NCU00088 – 4-nitrophenylphosphatase, Neurospora crassa [Q7RYN9]

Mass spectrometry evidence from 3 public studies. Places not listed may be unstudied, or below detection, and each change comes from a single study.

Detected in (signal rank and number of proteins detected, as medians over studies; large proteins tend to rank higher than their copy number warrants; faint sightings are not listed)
• cultured cells | #1800 of 3200 (2 studies)
• conidia | #2200 of 3600 (1 study)
• mycelium | #2200 of 3600 (1 study)